## Vamp7 (Vesicle-associated membrane protein 7), Rattus norvegicus

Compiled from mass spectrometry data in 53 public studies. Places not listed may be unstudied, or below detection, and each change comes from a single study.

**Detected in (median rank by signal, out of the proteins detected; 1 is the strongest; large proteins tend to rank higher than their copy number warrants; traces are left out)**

  INS-1 832/13 cells [rank 730 of 3200 (1 study)]
  Sertoli cells [rank 1000 of 4400 (1 study)]
  lateral septum [rank 1000 of 3800 (1 study)]
  kidney tubules [rank 1500 of 5900 (1 study)]
  NR8383 cells [rank 1600 of 6000 (1 study)]
  lung [rank 1700 of 6400 (2 studies, 1400 to 2000)]
  medial prefrontal cortex [rank 1400 of 4500 (1 study)]
  cultured neuronal cells [rank 1700 of 6300 (1 study)]
  INS-1E cells [rank 1800 of 6300 (2 studies, 1500 to 2000)]
  kidney [rank 1600 of 5100 (4 studies, 1500 to 2500)]
  blood [rank 940 of 1400 (1 study)]
  spinal cord [rank 1900 of 5500 (4 studies, 1400 to 3000)]
  neurointermediate lobe of pituitary [rank 2300 of 7400 (2 studies, 2200 to 2500)]
  hippocampus [rank 2000 of 5200 (6 studies, 1600 to 2300)]
  cerebral cortex [rank 1800 of 3900 (1 study)]
  nucleus accumbens [rank 2200 of 5900 (2 studies, 1400 to 3000)]
  oligodendrocyte precursor cells [rank 1700 of 3400 (1 study)]
  glomerulus [rank 2300 of 6200 (1 study)]
  bone marrow mesenchymal stromal cells [rank 2600 of 7300 (1 study)]
  brain [rank 1800 of 3400 (6 studies, 1500 to 2200)]
  cerebellum molecular layer [rank 2400 of 5100 (1 study)]
  cerebellar white matter [rank 2300 of 4900 (1 study)]
  medial amygdala [rank 2200 of 4500 (1 study)]
  spleen [rank 1700 of 2600 (1 study)]
  liver [rank 2400 of 4300 (4 studies, 1800 to 3000)]
  spermatocytes [rank 2500 of 4300 (1 study)]
  neocortex [rank 2200 of 3300 (1 study)]
  INS-1 cells [rank 2800 of 5000 (1 study)]
  frontal cortex [rank 3000 of 5800 (2 studies, 2800 to 3100)]
  cardiomyocytes [rank 2600 of 4000 (1 study)]
  trigeminal ganglion [rank 3000 of 4800 (1 study)]
  right atrium [rank 3300 of 5700 (1 study)]
  heart primordium [rank 3800 of 7200 (1 study)]
  spermatids [rank 2900 of 4200 (1 study)]
  left ventricle [rank 3300 of 5400 (1 study)]
  heart [rank 3600 of 6400 (3 studies, 2900 to 4000)]
  cortical neurons [rank 3100 of 4700 (1 study)]
  primitive heart tube [rank 4000 of 7100 (1 study)]
  left atrium [rank 3600 of 5600 (1 study)]

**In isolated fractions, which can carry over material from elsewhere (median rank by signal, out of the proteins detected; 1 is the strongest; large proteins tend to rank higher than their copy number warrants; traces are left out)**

  brain, synaptic vesicles [rank 210 of 2300 (2 studies, 160 to 260)]
  INS-1E cells, membranes [rank 1100 of 9300 (1 study)]
  L6 myoblasts, membranes [rank 880 of 6200 (1 study)]
  liver, microsomes [rank 890 of 5400 (1 study)]
  INS-1E cells, nucleus [rank 2700 of 9300 (1 study)]

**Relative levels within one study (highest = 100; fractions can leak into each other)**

  fractions of INS-1E cells: membranes 100, whole 45, nucleus 29, cytoplasm 10

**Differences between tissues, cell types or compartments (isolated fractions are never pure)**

  synaptic vesicle fraction vs synaptosome fraction [Rattus norvegicus brain]: 13x higher (n=3)
  cytoplasm vs total lysate [Rattus norvegicus INS-1E cells]: 6.2x lower (n=3)
  membrane fraction vs total lysate [Rattus norvegicus INS-1E cells]: 1.8x higher (n=3)
  nucleus vs total lysate [Rattus norvegicus INS-1E cells]: 1.6x lower (n=3)
  liver vs brain [Rattus norvegicus]: 2.9x lower (n=8, technical repeats)
  right atrium vs right ventricle [heart tissue of rats]: 2.2x higher (n=3)